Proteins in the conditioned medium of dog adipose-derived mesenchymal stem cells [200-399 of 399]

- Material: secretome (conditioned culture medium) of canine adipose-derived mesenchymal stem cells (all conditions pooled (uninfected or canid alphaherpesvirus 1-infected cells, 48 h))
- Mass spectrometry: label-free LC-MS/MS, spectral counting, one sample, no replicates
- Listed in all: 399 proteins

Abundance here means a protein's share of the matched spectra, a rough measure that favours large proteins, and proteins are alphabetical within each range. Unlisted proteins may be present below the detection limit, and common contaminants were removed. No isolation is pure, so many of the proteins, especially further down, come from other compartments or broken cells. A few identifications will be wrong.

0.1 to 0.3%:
A0A8C0N3Z8 (Plasma retinol-binding protein); A0A8C0P808 (Peptidyl-prolyl cis-trans isomerase); A0A8C0PPA9 (F-actin-capping protein subunit beta); A0A8C0PSJ2 (Thioredoxin domain-containing protein 17); A0A8C0Q310 (Milk fat globule EGF and factor V/VIII domain containing); A0A8C0SB88 (Protein S100); A0A8C0Z240 (LRR binding FLII interacting protein 1); A0A8I3RZB1 (Aldo-keto reductase family 1 member A1); A0A8I3S5X5 (Peroxiredoxin-1); ACAT2 (Acetyl-CoA acetyltransferase 2); ARCN1 (Coatomer subunit delta); ARF3 (ARF GTPase 3); ASNS (Asparagine synthetase [glutamine-hydrolyzing]).
BLVRB (Biliverdin reductase B); CALD1 (Caldesmon 1); CAST (Calpastatin); CLU (Clusterin); COL6A3 (Collagen alpha-3(VI) chain); CRACD (Bifunctional phosphoribosylaminoimidazole carboxylase/phosphoribosylaminoimidazole succinocarboxamide synthetase); CSRP1 (Cysteine and glycine-rich protein 1); DCTN2 (Dynactin subunit 2); DDB1 (DNA damage-binding protein 1); DDX39B (Spliceosome RNA helicase DDX39B); DYNC1H1 (Cytoplasmic dynein 1 heavy chain 1); EHD1 (EH domain-containing protein 1); EIF2S1 (Eukaryotic translation initiation factor 2 subunit 1).
EIF3B (Eukaryotic translation initiation factor 3 subunit B); FAM3C (FAM3 metabolism regulating signaling molecule C); FBLN2 (Fibulin-2); FKBP3 (peptidylprolyl isomerase); GRN (Progranulin); H2AC19 (Histone H2A); H2BC21 (Histone H2B); HARS1 (Histidine--tRNA ligase, cytoplasmic); HMGCS1 (Hydroxymethylglutaryl-CoA synthase); HNRNPC (RRM domain-containing protein); HNRNPDL (Heterogeneous nuclear ribonucleoprotein D-like); HNRNPF (Heteroous nuclear ribonucleoprotein F); HNRNPU (Heterogeneous nuclear ribonucleoprotein U).
HSPB1 (Heat shock protein beta-1); HTRA1 (Serine protease HTRA1); ILF3 (Interleukin enhancer binding factor 3); IMPA1 (Inositol-1-monophosphatase); KARS1 (Lysine--tRNA ligase); LAMB1 (Laminin subunit beta-1); LOC100686432 (Proteasome subunit alpha type); LOC119866380 (STI1 domain-containing protein); LOC119868838 (Septin-2); LOC119870132 (Large ribosomal subunit protein eL28); LOC119871403 (Large ribosomal subunit protein uL22); LOC119876004 (Urokinase plasminogen activator surface receptor); LOC119878057 (RB binding protein 7, chromatin remodeling factor).
LOC481722 (C4a anaphylatoxin); LOC609748 (10 kDa heat shock protein, mitochondrial); LTBP1 (Latent-transforming growth factor beta-binding protein 1); MARCKS (Myristoylated alanine-rich C-kinase substrate); NACA (Nascent polypeptide associated complex subunit alpha); NME2 (Nucleoside diphosphate kinase B); PA2G4 (Proliferation-associated protein 2G4); PABPC1 (Polyadenylate-binding protein); PCBP1 (Poly(rC) binding protein 1); PCNA (DNA sliding clamp PCNA); PCOLCE (Procollagen C-endopeptidase enhancer); PGD (6-phosphogluconate dehydrogenase, decarboxylating); PLOD3 (Procollagen-lysine,2-oxoglutarate 5-dioxygenase 3).
POSTN (Periostin); PSMA7 (Proteasome subunit alpha type); PSMB5 (Proteasome subunit beta); PSMD4 (26S proteasome non-ATPase regulatory subunit 4); Q8WMR1 (Plasminogen); RAC1 (Ras-related C3 botulinum toxin substrate 1); RAD23B (UV excision repair protein RAD23); RAN (GTP-binding nuclear protein Ran); RPL18 (Large ribosomal subunit protein eL18); RPL3 (Large ribosomal subunit protein uL3); RPL7 (Large ribosomal subunit protein uL30); RPLP2 (Large ribosomal subunit protein P2); RPS11 (Small ribosomal subunit protein uS17).
RPS12 (40S ribosomal protein S12); RPS18 (Small ribosomal subunit protein uS13); RPS6 (40S ribosomal protein S6); RPS8 (40S ribosomal protein S8); RPS9 (Small ribosomal subunit protein uS4); S100A4 (Protein S100-A4); SERPINF1 (Serpin family F member 1); SET (SET nuclear proto-onco); TFPI2 (Tissue factor pathway inhibitor); TUBB6 (Tubulin beta 6 class V); UGDH (UDP-glucose 6-dehydrogenase); UPP1 (Uridine phosphorylase 1); USP14 (Ubiquitin carboxyl-terminal hydrolase).
VCAN (Versican core protein); WARS1 (Tryptophan--tRNA ligase, cytoplasmic); YARS1 (Tyrosine--tRNA ligase); YWHAQ (14-3-3 protein theta).

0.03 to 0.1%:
A0A8C0MGW5 (26S proteasome regulatory subunit 6A); A0A8C0N7R1 (EF-hand domain-containing protein); A0A8C0NHX5 (40S ribosomal protein S7); A0A8C0T207 (Tropomyosin alpha-4 chain); A0A8C0T807 (Carbonyl reductase); AEBP1 (Adipocyte enhancer-binding protein 1); AFM (Afamin); ANPEP (Aminopeptidase N); AP2B1 (AP complex subunit beta); ASAH1 (Acid ceramidase); ATP1A1 (Sodium/potassium-transporting ATPase subunit alpha-1); ATP2B1 (Calcium-transporting ATPase); BZW1 (Basic leucine zipper and W2 domains 1); CAPZA1 (F-actin-capping protein subunit alpha); CCN1 (CCN family member 1); CD109 (CD109 antigen); CD248 (Endosialin); CNDP2 (Cytosolic non-specific dipeptidase); CNN3 (Calponin); COPB2 (Coatomer subunit beta'); CTHRC1 (Collagen triple helix repeat containing 1); CYCS (Cytochrome c); DARS1 (Aspartate--tRNA ligase, cytoplasmic); DSTN (Destrin, actin depolymerizing factor); EDIL3 (EGF-like repeat and discoidin I-like domain-containing protein 3); EIF2S3 (Eukaryotic translation initiation factor 2 subunit 3); EIF4B (Eukaryotic translation initiation factor 4B); EIF4G1 (Eukaryotic translation initiation factor 4 gamma 1); EMILIN1 (EMILIN-1); ENO2 (phosphopyruvate hydratase).
ETF1 (Eukaryotic peptide chain release factor subunit 1); FAP (Fibroblast activation protein alpha); FKBP10 (peptidylprolyl isomerase); FSTL1 (Follistatin-related protein 1); FUS (RNA-binding protein FUS); G3BP1 (Ras GTPase-activating protein-binding protein 1); GAP43 (Neuromodulin); GLOD4 (Glyoxalase domain-containing protein 4); GOT1 (Aspartate aminotransferase); GOT2 (Aspartate aminotransferase); GSTO1 (Glutathione-dependent dehydroascorbate reductase); H1-4 (H1.4 linker histone, cluster member); HDGF (Heparin binding growth factor); HYOU1 (Hypoxia up-regulated protein 1); ITGAV (Integrin alpha-V); KHSRP (Far upstream element-binding protein 2); LAMC1 (Laminin subunit gamma-1); LASP1 (LIM and SH3 domain protein 1); LOC119863969 (D-3-phosphoglycerate dehydrogenase); LOC119865194 (Small ribosomal subunit protein uS10); LOC119877302 (Syndecan binding protein); LOC119881680 (Heterogeneous nuclear ribonucleoprotein A3); LOC119881719 (Ubiquitin conjugating enzyme E2 V1); LOC479011 (CSD domain-containing protein); LOC491979 (Tropomyosin 3); LOC607207 (Myosin light chain 12A); LOC608703 (Ribosomal protein L26); LOC608750 (Large ribosomal subunit protein uL18); LOC610407 (Activated RNA polymerase II transcriptional coactivator p15); LOXL2 (Lysyl oxidase homolog).
LZTFL1 (Leucine zipper transcription factor-like protein 1); MAPRE1 (Microtubule-associated protein RP/EB family member 1); MTPN (Myotrophin); MVP (Major vault protein); NPEPPS (Aminopeptidase); NUDT21 (Cleavage and polyadenylation specificity factor subunit 5); PAFAH1B1 (Platelet-activating factor acetylhydrolase IB subunit alpha); PCMT1 (Protein-L-isoaspartate(D-aspartate) O-methyltransferase); PDAP1 (PDGFA associated protein 1); PDIA6 (Protein disulfide-isomerase A6); PGM1 (Phosphoglucomutase 1); PITPNB (Phosphatidylinositol transfer protein beta isoform); PLOD2 (Procollagen-lysine,2-oxoglutarate 5-dioxygenase 2); PPA1 (inorganic diphosphatase); PPP1CB (Serine/threonine-protein phosphatase PP1-beta catalytic subunit); PSMA3 (Proteasome subunit alpha type-3); PSMA5 (Proteasome subunit alpha type); PSMB1 (Proteasome subunit beta); PSMD11 (26S proteasome non-ATPase regulatory subunit 11); PSMD6 (26S proteasome non-ATPase regulatory subunit 6); PTMS (Parathymosin); RAB7A (Ras-related protein Rab-7a); RAP1A (small monomeric GTPase); RDX (Radixin); RPL10L (Ribosomal protein L10 like); RPL12 (Large ribosomal subunit protein uL11); RPL19 (Large ribosomal subunit protein eL19); RPL27 (Large ribosomal subunit protein eL27); RPL32 (Large ribosomal subunit protein eL32); RPL8 (Large ribosomal subunit protein uL2).
RPS2 (Small ribosomal subunit protein uS5); RSU1 (Ras suppressor protein 1); SEPTIN9 (Septin 9); SLC1A5 (Amino acid transporter); SOD1 (Superoxide dismutase [Cu-Zn]); SPTBN1 (Spectrin beta chain); SSB (La ribonucleoprotein); SUGT1 (Protein SGT1 homolog); TBCB (Tubulin-folding cofactor B); TIGAR (Fructose-2,6-bisphosphatase TIGAR); TIMP1 (Metalloproteinase inhibitor 1); TUBB4B (Tubulin beta chain); TWF1 (Twinfilin-1); UGP2 (UTP--glucose-1-phosphate uridylyltransferase); VBP1 (Prefoldin subunit 3).